Polar metabolites in squamous cell carcinoma compared with adenocarcinoma of the human lung

Squamous cell carcinoma and adenocarcinoma are the two most common subtypes of non-small cell lung cancer. Here, fresh-frozen tumours resected from patients who had not received treatment before surgery were compared by hydrophilic-interaction LC-MS of polar metabolites. The study links tumour metabolites to the expression of enzymes and transporters, including the creatine transporter SLC6A8 and choline kinase alpha (CHKA).

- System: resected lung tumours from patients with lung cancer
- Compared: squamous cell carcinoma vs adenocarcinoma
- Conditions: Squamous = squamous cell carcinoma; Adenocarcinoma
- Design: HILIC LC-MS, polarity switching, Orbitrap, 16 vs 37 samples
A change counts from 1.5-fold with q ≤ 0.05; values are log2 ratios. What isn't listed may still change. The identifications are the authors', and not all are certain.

Of 111 compounds tested, 5 were higher and 8 lower in “Squamous” than in “Adenocarcinoma”.

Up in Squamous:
{"Molecule": "Xanthine", "Log2 ratio": "+1.2", "Same direction in": "15/16"}
{"Molecule": "Creatine", "Log2 ratio": "+0.9", "Same direction in": "16/16"}
{"Molecule": "Homocitrulline", "Log2 ratio": "+0.7", "Same direction in": "13/16"}
{"Molecule": "Pantothenic acid", "Log2 ratio": "+0.7", "Same direction in": "14/16"}
{"Molecule": "Glutamine", "Log2 ratio": "+0.6", "Same direction in": "15/16"}

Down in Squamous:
{"Metabolite": "Guanine", "Log2 ratio": -1.8, "Same direction in": "14/16"}
{"Metabolite": "N-Acetylaspartylglutamic acid", "Log2 ratio": -1.6, "Same direction in": "15/16"}
{"Metabolite": "Adenosine", "Log2 ratio": -1.1, "Same direction in": "14/16"}
{"Metabolite": "N-Acetylneuraminic acid", "Log2 ratio": -1.1, "Same direction in": "16/16"}
{"Metabolite": "Guanosine", "Log2 ratio": -1.0, "Same direction in": "14/16"}
{"Metabolite": "Phosphocholine", "Log2 ratio": -0.9, "Same direction in": "16/16"}
{"Metabolite": "N-Acetylaspartic acid", "Log2 ratio": -0.7, "Same direction in": "15/16"}
{"Metabolite": "NAD+", "Log2 ratio": -0.6, "Same direction in": "13/16"}

Squamous tumours carry more creatine and less phosphocholine, consistent with the study's proposal that high SLC6A8 expression marks this subtype. Several purine bases and nucleosides are lower in squamous tumours (guanine, guanosine, adenosine), while xanthine is higher.